Title: PF3D7_1122200 JmjC domain-containing protein, putative in Plasmodium falciparum [Q8IIE4]

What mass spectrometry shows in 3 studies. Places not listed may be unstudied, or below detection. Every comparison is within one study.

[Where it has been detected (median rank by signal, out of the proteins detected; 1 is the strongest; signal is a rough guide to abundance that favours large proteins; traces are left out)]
asexual blood stage (Plasmodium falciparum with Homo sapiens) | no. 2400 of 5900 (1 study)
cultured cells | no. 2500 of 3800 (2 studies, 2200 to 2800)
gametocytes | no. 3000 of 4300 (1 study)